== Plasmodium falciparum PF3D7_0410300, Protein phosphatase PPM1, putative [Q9U0I5] ==

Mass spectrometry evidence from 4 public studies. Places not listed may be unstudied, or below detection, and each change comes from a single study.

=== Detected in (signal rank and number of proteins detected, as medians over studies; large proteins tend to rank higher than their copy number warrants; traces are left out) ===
• asexual blood stage (Plasmodium falciparum with Homo sapiens) | rank 3000 of 5900 (1 study)
• cultured cells | rank 2500 of 3800 (2 studies, 2200 to 2700)

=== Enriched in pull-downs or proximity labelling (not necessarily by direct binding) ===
• PhIL1-BirA-GFP with biotin vs wild-type 3D7 with biotin [streptavidin pull-downs from Plasmodium falciparum PfPhIL1-BirA-GFP blood-stage parasites vs streptavidin pull-downs from Plasmodium falciparum 3D7 blood-stage parasites]: 3.4x (n=2)